**CHLRE_12g531800v5 (Uncharacterized protein) in Chlamydomonas reinhardtii**

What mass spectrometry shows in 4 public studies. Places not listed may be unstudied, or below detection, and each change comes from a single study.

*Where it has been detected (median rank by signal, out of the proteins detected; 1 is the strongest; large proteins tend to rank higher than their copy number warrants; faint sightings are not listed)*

- cultured cells — #3200 of 7400 (2 studies, 2400 to 3900)

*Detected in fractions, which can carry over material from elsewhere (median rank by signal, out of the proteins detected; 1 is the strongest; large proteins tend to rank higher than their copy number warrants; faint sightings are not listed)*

- cultured cells, cilia — #53 of 820 (1 study)
- cilia — #110 of 1100 (1 study)